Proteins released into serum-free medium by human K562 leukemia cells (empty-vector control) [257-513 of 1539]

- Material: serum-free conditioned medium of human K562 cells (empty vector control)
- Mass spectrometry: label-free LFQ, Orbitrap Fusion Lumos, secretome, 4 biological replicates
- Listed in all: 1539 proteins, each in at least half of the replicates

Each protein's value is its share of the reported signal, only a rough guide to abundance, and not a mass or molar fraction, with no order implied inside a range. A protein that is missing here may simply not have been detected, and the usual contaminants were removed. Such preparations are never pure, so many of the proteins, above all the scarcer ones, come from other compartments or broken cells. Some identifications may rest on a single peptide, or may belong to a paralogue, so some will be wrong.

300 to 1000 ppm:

| symbol | protein | known location |
| --- | --- | --- |
| ABCF1 | ATP-binding cassette sub-family F member 1 | cytoplasm and nucleus |
| ACAT2 | Acetyl-CoA acetyltransferase, cytosolic | cytoplasm and cytosol |
| ACTR3/ACTR3B/ACTR3C | Actin-related protein 3 | cytoplasm and cytoskeleton |
| ACY1 | Aminoacylase-1 | cytoplasm |
| ADH5 | Alcohol dehydrogenase class-3 | cytoplasm |
| ADSS2/ADSS1 | Adenylosuccinate synthetase isozyme 2 | cytoplasm and mitochondrion |
| AHNAK | Neuroblast differentiation-associated protein AHNAK | nucleus |
| APEH | Acylamino-acid-releasing enzyme | cytoplasm |
| ASNS | Asparagine synthetase [glutamine-hydrolyzing] |  |
| ATIC | Bifunctional purine biosynthesis protein ATIC | cytoplasm and cytosol |
| ATP6AP1 | V-type proton ATPase subunit S1 | endoplasmic reticulum and cytoplasmic vesicle |
| ATP6AP2 | Renin receptor | endoplasmic reticulum and lysosome |
| BLVRB | Flavin reductase (NADPH) | cytoplasm |
| BSG | Basigin | melanosome and cell membrane |
| CA8 | Carbonic anhydrase-related protein |  |
| CAPZA1 | F-actin-capping protein subunit alpha-1 | cytoplasm and cytoskeleton |
| CBX3 | Chromobox protein homolog 3 | nucleus |
| CDC37 | Hsp90 co-chaperone Cdc37 | cytoplasm |
| CDO1 | Cysteine dioxygenase type 1 |  |
| CDV3 | Protein CDV3 homolog | cytoplasm |
| CMPK1 | UMP-CMP kinase | nucleus and cytoplasm |
| CNDP2 | Cytosolic non-specific dipeptidase | cytoplasm |
| COL18A1 | Collagen alpha-1(XVIII) chain | secreted and extracellular space |
| CORO1C | Coronin-1C | cell membrane and cell projection |
| COTL1 | Coactosin-like protein | cytoplasm and cytoskeleton |
| CPPED1 | Serine/threonine-protein phosphatase CPPED1 | cytoplasm |
| CPQ | Carboxypeptidase Q | endoplasmic reticulum and Golgi |
| CRKL | Crk-like protein |  |
| CRYZ | Quinone oxidoreductase | cytoplasm |
| CTH | Cystathionine gamma-lyase | cytoplasm |
| CTSD | Cathepsin D | lysosome and melanosome |
| CTSZ | Cathepsin Z | lysosome |
| CYRIB | CYFIP-related Rac1 interactor B | membrane and mitochondrion |
| CZIB | CXXC motif containing zinc binding protein |  |
| DDB1 | DNA damage-binding protein 1 | cytoplasm and nucleus |
| DDT/DDTL | D-dopachrome decarboxylase | cytoplasm |
| DDX21 | Nucleolar RNA helicase 2 | nucleus and nucleolus |
| DDX39B/DDX39A | Spliceosome RNA helicase DDX39B | nucleus and cytoplasm |
| DNPH1 | 5-hydroxymethyl-dUMP N-hydrolase | cytoplasm and nucleus |
| DPP3 | Dipeptidyl peptidase 3 | cytoplasm and cytosol |
| DPP7 | Dipeptidyl peptidase 2 | lysosome and cytoplasmic vesicle |
| DUT | Deoxyuridine 5'-triphosphate nucleotidohydrolase, mitochondrial | nucleus and mitochondrion |
| EDF1 | Endothelial differentiation-related factor 1 | cytoplasm and nucleus |
| EEF1D | Elongation factor 1-delta | nucleus |
| EIF2S1 | Eukaryotic translation initiation factor 2 subunit 1 | cytoplasm and stress granule |
| EIF2S3/EIF2S3B | Eukaryotic translation initiation factor 2 subunit 3 | cytoplasm and cytosol |
| EIF3J | Eukaryotic translation initiation factor 3 subunit J | cytoplasm |
| EIF3L | Eukaryotic translation initiation factor 3 subunit L | cytoplasm |
| EIF4A1 | Eukaryotic initiation factor 4A-I | cytoplasm and perinuclear region |
| EIF4B | Eukaryotic translation initiation factor 4B |  |
| EIF5B | Eukaryotic translation initiation factor 5B | cytoplasm |
| EIF6 | Eukaryotic translation initiation factor 6 | cytoplasm and nucleus |
| EPB41L2 | Band 4.1-like protein 2 | cytoplasm and cytoskeleton |
| EPRS1 | Bifunctional glutamate/proline--tRNA ligase | cytoplasm and cytosol |
| ERP29 | Endoplasmic reticulum resident protein 29 | endoplasmic reticulum and melanosome |
| ERP44 | Endoplasmic reticulum resident protein 44 | endoplasmic reticulum |
| FABP5/FABP5P3 | Fatty acid-binding protein 5 | cytoplasm and nucleus |
| FAH | Fumarylacetoacetase |  |
| FASN | Fatty acid synthase | cytoplasm and melanosome |
| FKBP3 | Peptidyl-prolyl cis-trans isomerase FKBP3 | nucleus |
| FKBP4 | Peptidyl-prolyl cis-trans isomerase FKBP4 | cytoplasm and cytosol |
| FLNB | Filamin-B | cytoplasm and cell cortex |
| FLNC | Filamin-C | cytoplasm and membrane |
| GALNT5 | Polypeptide N-acetylgalactosaminyltransferase 5 | Golgi |
| GANAB | Neutral alpha-glucosidase AB | endoplasmic reticulum and Golgi |
| GARS1 | Glycine--tRNA ligase | cytoplasm and cell projection |
| GBA1 | Lysosomal acid glucosylceramidase | lysosome |
| GGCT | Gamma-glutamylcyclotransferase |  |
| GLA | Alpha-galactosidase A | lysosome |
| GLOD4 | Glyoxalase domain-containing protein 4 | mitochondrion |
| GOT1 | Aspartate aminotransferase, cytoplasmic | cytoplasm |
| GRB2 | Growth factor receptor-bound protein 2 | nucleus and cytoplasm |
| H2AZ2/H2AZ1 | Histone H2A.V | nucleus and chromosome |
| HARS1 | Histidine--tRNA ligase, cytoplasmic | cytoplasm |
| HMBS | Porphobilinogen deaminase | cytoplasm and cytosol |
| HMGN1 | Non-histone chromosomal protein HMG-14 | nucleus and cytoplasm |
| HNRNPAB | Heterogeneous nuclear ribonucleoprotein A/B | nucleus and cytoplasm |
| HNRNPF | Heterogeneous nuclear ribonucleoprotein F | nucleus and nucleoplasm |
| HNRNPH1/HNRNPH2 | Heterogeneous nuclear ribonucleoprotein H | nucleus and nucleoplasm |
| HPRT1 | Hypoxanthine-guanine phosphoribosyltransferase | cytoplasm |
| HSP90AB2P | Putative heat shock protein HSP 90-beta 2 | cytoplasm |
| HSPG2 | Basement membrane-specific heparan sulfate proteoglycan core protein | secreted and extracellular space |
| HYOU1 | Hypoxia up-regulated protein 1 | endoplasmic reticulum |
| IDH1/IDH2 | Isocitrate dehydrogenase [NADP] cytoplasmic | cytoplasm and cytosol |
| IFITM1 | Interferon-induced transmembrane protein 1 | cell membrane and lysosome |
| ILF2 | Interleukin enhancer-binding factor 2 | nucleus and nucleolus |
| ILF3 | Interleukin enhancer-binding factor 3 | nucleus and nucleolus |
| IQGAP1/IQGAP3 | Ras GTPase-activating-like protein IQGAP1 | cell membrane and nucleus |
| KARS1 | Lysine--tRNA ligase | cytoplasm and cytosol |
| LAMP2 | Lysosome-associated membrane glycoprotein 2 | lysosome and endosome membrane |
| LMAN2 | Vesicular integral-membrane protein VIP36 | endoplasmic reticulum and Golgi |
| LSM8 | U6 snRNA-associated Sm-like protein LSm8 | nucleus |
| LTBP4 | Latent-transforming growth factor beta-binding protein 4 | secreted and extracellular space |
| MAGOHB | Protein mago nashi homolog 2 | nucleus |
| MTPN | Myotrophin | cytoplasm and nucleus |
| NACA/NACA4P | Nascent polypeptide-associated complex subunit alpha, muscle-specific form | cytoplasm and nucleus |
| NAMPT | Nicotinamide phosphoribosyltransferase | nucleus and cytoplasm |
| NAP1L4 | Nucleosome assembly protein 1-like 4 | nucleus and cytoplasm |
| NARS1 | Asparagine--tRNA ligase, cytoplasmic | cytoplasm |
| NPEPPS/NPEPPSL1 | Puromycin-sensitive aminopeptidase | cytoplasm and cytosol |
| NUDT21 | Cleavage and polyadenylation specificity factor subunit 5 | nucleus and cytoplasm |
| NUDT5 | ADP-sugar pyrophosphatase | nucleus |
| PDCD5 | Programmed cell death protein 5 |  |
| PGM2 | Phosphopentomutase | cytoplasm and cytosol |
| PNP | Purine nucleoside phosphorylase | cytoplasm |
| PPM1F | Protein phosphatase 1F |  |
| PRDX3 | Thioredoxin-dependent peroxide reductase, mitochondrial | mitochondrion and cytoplasm |
| PRKCSH | Glucosidase 2 subunit beta | endoplasmic reticulum |
| PRPF19 | Pre-mRNA-processing factor 19 | nucleus and nucleoplasm |
| PRSS8 | Prostasin | cell membrane and secreted |
| PSAT1 | Phosphoserine aminotransferase |  |
| PSMB2 | Proteasome subunit beta type-2 | cytoplasm and nucleus |
| PSMC4 | 26S proteasome regulatory subunit 6B | cytoplasm and nucleus |
| PSMD2 | 26S proteasome non-ATPase regulatory subunit 2 |  |
| PSPH | Phosphoserine phosphatase | cytoplasm and cytosol |
| QPRT | Nicotinate-nucleotide pyrophosphorylase [carboxylating] |  |
| RAB11B/RAB11A/RAB25 | Ras-related protein Rab-11B | recycling endosome membrane and cytoplasmic vesicle |
| RAD23B | UV excision repair protein RAD23 homolog B | nucleus and cytoplasm |
| RBM8A | RNA-binding protein 8A | nucleus and cytoplasm |
| RELN | Reelin | secreted and extracellular space |
| RNPEP | Aminopeptidase B | secreted |
| RPIA | Ribose-5-phosphate isomerase |  |
| RPL12 | Large ribosomal subunit protein uL11 | cytoplasm |
| RPL4 | Large ribosomal subunit protein uL4 | cytoplasm |
| RPL7A | Large ribosomal subunit protein eL8 | cytoplasm |
| RPS12 | Small ribosomal subunit protein eS12 | cytoplasm and nucleus |
| RPS27A/UBC | Ubiquitin-ribosomal protein eS31 fusion protein | cytoplasm and nucleus |
| SARNP | SAP domain-containing ribonucleoprotein | nucleus |
| SEPTIN7 | Septin-7 | cytoplasm and chromosome |
| SERBP1 | SERPINE1 mRNA-binding protein 1 | cytoplasm and nucleus |
| SERPINH1 | Serpin H1 | endoplasmic reticulum |
| SH3BGRL | Adapter SH3BGRL | cytoplasm and cytosol |
| SH3BGRL3 | SH3 domain-binding glutamic acid-rich-like protein 3 | cytoplasm and cytosol |
| SIL1 | Nucleotide exchange factor SIL1 | endoplasmic reticulum |
| SLC39A10 | Zinc transporter ZIP10 | cell membrane and apical cell membrane |
| SLC3A2 | Amino acid transporter heavy chain SLC3A2 | apical cell membrane and cell membrane |
| SMAP | Small acidic protein |  |
| SMC1A | Structural maintenance of chromosomes protein 1A | nucleus and chromosome |
| SNRPA | U1 small nuclear ribonucleoprotein A | nucleus |
| SNRPD2 | Small nuclear ribonucleoprotein Sm D2 | cytoplasm and cytosol |
| SORD | Sorbitol dehydrogenase | mitochondrion and cell projection |
| SRSF2/SRSF8 | Serine/arginine-rich splicing factor 2 | nucleus and nucleoplasm |
| ST13/ST13P4/ST13P5 | Hsc70-interacting protein | cytoplasm |
| STRAP | Serine-threonine kinase receptor-associated protein | cytoplasm and nucleus |
| SUB1 | Activated RNA polymerase II transcriptional coactivator p15 | nucleus |
| SUPT16H | FACT complex subunit SPT16 | nucleus and chromosome |
| SYNCRIP | Heterogeneous nuclear ribonucleoprotein Q | cytoplasm and microsome |
| SYNE1 | Nesprin-1 | nucleus and cytoplasm |
| TCOF1 | Treacle protein | nucleus and nucleolus |
| THUMPD1 | THUMP domain-containing protein 1 |  |
| TPT1 | Translationally-controlled tumor protein | cytoplasm |
| TXNDC12 | Thioredoxin domain-containing protein 12 | endoplasmic reticulum |
| UBA1 | Ubiquitin-like modifier-activating enzyme 1 | cytoplasm and mitochondrion |
| UBA2 | SUMO-activating enzyme subunit 2 | cytoplasm and nucleus |
| UBE2D3 | Ubiquitin-conjugating enzyme E2 D3 | cell membrane and endosome membrane |
| UBE2I | SUMO-conjugating enzyme UBC9 | nucleus and cytoplasm |
| UBE2K | Ubiquitin-conjugating enzyme E2 K | cytoplasm |
| UBE2V1 | Ubiquitin-conjugating enzyme E2 variant 1 | nucleus |
| UGP2 | UTP--glucose-1-phosphate uridylyltransferase |  |
| VAPA | Vesicle-associated membrane protein-associated protein A | endoplasmic reticulum and cell membrane |
| WDR1 | WD repeat-containing protein 1 | cytoplasm and cytoskeleton |
| WDR12 | Ribosome biogenesis protein WDR12 | nucleus and nucleolus |
| XRCC5 | X-ray repair cross-complementing protein 5 | nucleus and nucleolus |
| YARS1 | Tyrosine--tRNA ligase, cytoplasmic | cytoplasm and nucleus |
| YWHAH | 14-3-3 protein eta |  |

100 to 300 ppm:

| gene name | name | known location |
| --- | --- | --- |
| ACTN1 | Alpha-actinin-1 | cytoplasm and cytoskeleton |
| ADAM10 | Disintegrin and metalloproteinase domain-containing protein 10 | cell membrane and Golgi |
| ADSL | Adenylosuccinate lyase |  |
| AGRN | Agrin | secreted and extracellular space |
| AHSA1 | Activator of 90 kDa heat shock protein ATPase homolog 1 | cytoplasm and cytosol |
| AIMP1 | Aminoacyl tRNA synthase complex-interacting multifunctional protein 1 | nucleus and cytoplasm |
| ARCN1 | Coatomer subunit delta | cytoplasm and Golgi |
| ARF1/ARF3/ARF5/… | ADP-ribosylation factor 1 | Golgi and synapse |
| ARPC1B | Actin-related protein 2/3 complex subunit 1B | cytoplasm and cytoskeleton |
| ARPC2 | Actin-related protein 2/3 complex subunit 2 | cytoplasm and cytoskeleton |
| ASAH1 | Acid ceramidase | lysosome and secreted |
| ATP6V1A | V-type proton ATPase catalytic subunit A | cytoplasm and cytosol |
| ATRN | Attractin | cell membrane and secreted |
| BANF1 | Barrier-to-autointegration factor | nucleus and chromosome |
| CAND1/CAND2 | Cullin-associated NEDD8-dissociated protein 1 | cytoplasm and nucleus |
| CANX | Calnexin | endoplasmic reticulum and mitochondrion |
| CAPZA2 | F-actin-capping protein subunit alpha-2 |  |
| CARS1 | Cysteine--tRNA ligase, cytoplasmic | cytoplasm |
| CLTA | Clathrin light chain A | cytoplasmic vesicle membrane and membrane |
| CUTA | Protein CutA |  |
| DARS1 | Aspartate--tRNA ligase, cytoplasmic | cytoplasm and cytosol |
| DENR | Density-regulated protein | cytoplasm |
| DKC1 | H/ACA ribonucleoprotein complex subunit DKC1 | nucleus and nucleolus |
| DNASE2 | Deoxyribonuclease-2-alpha | lysosome |
| FTH1 | Ferritin heavy chain | cytoplasm and lysosome |
| FUS | RNA-binding protein FUS | nucleus |
| G6PD | Glucose-6-phosphate 1-dehydrogenase | cytoplasm and cytosol |
| GALM | Galactose mutarotase | cytoplasm |
| GATD3 | Glutamine amidotransferase-like class 1 domain-containing protein 3, mitochondrial | mitochondrion |
| GLUD1 | Glutamate dehydrogenase 1, mitochondrial | mitochondrion and endoplasmic reticulum |
| GNPDA1 | Glucosamine-6-phosphate deaminase 1 | cytoplasm |
| GRN | Progranulin | secreted and lysosome |
| GSPT1/GSPT2 | Eukaryotic peptide chain release factor GTP-binding subunit ERF3A |  |
| H1-5 | Histone H1.5 | nucleus and chromosome |
| HINT1 | Adenosine 5'-monophosphoramidase HINT1 | cytoplasm and nucleus |
| HNRNPA3 | Heterogeneous nuclear ribonucleoprotein A3 | nucleus |
| HNRNPK | Heterogeneous nuclear ribonucleoprotein K | cytoplasm and nucleus |
| HSPA9 | Stress-70 protein, mitochondrial | mitochondrion and nucleus |
| IPO7 | Importin-7 | cytoplasm and nucleus |
| ISOC1 | Isochorismatase domain-containing protein 1 |  |
| KHDRBS1 | KH domain-containing, RNA-binding, signal transduction-associated protein 1 | nucleus and cytoplasm |
| KRT18 | Keratin, type I cytoskeletal 18 | nucleus and cytoplasm |
| LAP3 | Cytosol aminopeptidase | cytoplasm |
| LMAN1 | Protein ERGIC-53 | endoplasmic reticulum and Golgi |
| LMNB2 | Lamin-B2 | nucleus |
| LTA4H | Leukotriene A-4 hydrolase | cytoplasm |
| LUC7L2 | Putative RNA-binding protein Luc7-like 2 | nucleus and nucleoplasm |
| MACROH2A1/MACROH2A2 | Core histone macro-H2A.1 | nucleus and chromosome |
| MANBA | Beta-mannosidase | lysosome |
| MAPRE1 | Microtubule-associated protein RP/EB family member 1 | cytoplasm and cytoskeleton |
| MAT2A/MAT1A | S-adenosylmethionine synthase isoform type-2 |  |
| MCM6 | DNA replication licensing factor MCM6 | nucleus and chromosome |
| MINPP1 | Multiple inositol polyphosphate phosphatase 1 | endoplasmic reticulum and secreted |
| MYL4/MYL3 | Myosin light chain 4 |  |
| NANS | N-acetylneuraminate-9-phosphate synthase |  |
| NAP1L1 | Nucleosome assembly protein 1-like 1 | nucleus and melanosome |
| NOP56 | Nucleolar protein 56 | nucleus and nucleolus |
| OAF | Out at first protein homolog |  |
| OTUB1 | Ubiquitin thioesterase OTUB1 | cytoplasm |
| PABPN1 | Polyadenylate-binding protein 2 | nucleus and cytoplasm |
| PCNA | Proliferating cell nuclear antigen | nucleus |
| PDIA6 | Protein disulfide-isomerase A6 | endoplasmic reticulum and cell membrane |
| PIN4 | Peptidyl-prolyl cis-trans isomerase NIMA-interacting 4 | nucleus and nucleolus |
| PITHD1 | PITH domain-containing protein 1 | cytoplasm |
| PITPNB | Phosphatidylinositol transfer protein beta isoform | Golgi and endoplasmic reticulum |
| PPP2R1A | Serine/threonine-protein phosphatase 2A 65 kDa regulatory subunit A alpha isoform | cytoplasm and nucleus |
| PRCP | Lysosomal Pro-X carboxypeptidase | lysosome |
| PRDX5 | Peroxiredoxin-5, mitochondrial | mitochondrion and cytoplasm |
| PSME3 | Proteasome activator complex subunit 3 | nucleus and cytoplasm |
| PUF60 | Poly(U)-binding-splicing factor PUF60 | nucleus |
| RACK1 | Small ribosomal subunit protein RACK1 | cell membrane and cytoplasm |
| RANBP2/RGPD1/RGPD2/… | E3 SUMO-protein ligase RanBP2 | nucleus and nuclear pore complex |
| RCC1 | Regulator of chromosome condensation | nucleus and chromosome |
| RO60 | RNA-binding protein RO60 | cytoplasm |
| RPL19 | Large ribosomal subunit protein eL19 | cytoplasm |
| RPL22 | Large ribosomal subunit protein eL22 | cytoplasm |
| RPSA | Small ribosomal subunit protein uS2 | cell membrane and cytoplasm |
| RSL1D1 | Ribosomal L1 domain-containing protein 1 | nucleus and nucleolus |
| RUVBL1 | RuvB-like 1 | nucleus and nucleoplasm |
| SAFB | Scaffold attachment factor B1 | nucleus |
| SARS1 | Serine--tRNA ligase, cytoplasmic | cytoplasm and nucleus |
| SEPTIN11 | Septin-11 | cytoplasm and cytoskeleton |
| SERPINB9 | Serpin B9 | cytoplasm |
| SNRPD1 | Small nuclear ribonucleoprotein Sm D1 | cytoplasm and cytosol |
| SRSF7 | Serine/arginine-rich splicing factor 7 | nucleus and cytoplasm |
| TGFB1 | Transforming growth factor beta-1 proprotein | secreted and extracellular space |
| THOP1 | Thimet oligopeptidase | cytoplasm |
| THRAP3 | Thyroid hormone receptor-associated protein 3 | nucleus and nucleoplasm |
| U2AF2 | Splicing factor U2AF 65 kDa subunit | nucleus |
| VCL | Vinculin | cell membrane and cell junction |
| VPS35 | Vacuolar protein sorting-associated protein 35 | cytoplasm and membrane |
| XPO1 | Exportin-1 | cytoplasm and nucleus |